Title: FAD dependent oxidoreductase domain-containing protein (PP_4931), Pseudomonas putida

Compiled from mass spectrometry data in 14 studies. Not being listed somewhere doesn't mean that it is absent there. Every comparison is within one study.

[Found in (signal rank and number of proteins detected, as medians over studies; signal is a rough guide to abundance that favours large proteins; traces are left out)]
• cultured cells: #760 of 2000 (14 studies, middle half 710 to 880)

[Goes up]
• Pseudomonas putida KT2440 engineered strain 2595 | 24 h vs 8 h in deepwell plates | 1.9x (n=3)
• Pseudomonas putida KT2440 engineered strain 2595 | 48 h vs 8 h in deepwell plates | 2.1x (n=3)

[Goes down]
• Pseudomonas putida KT2440 wild-type cells carrying plasmid pTE518 | 2 g/L isoprenol vs glucose | 2.1x (n=2)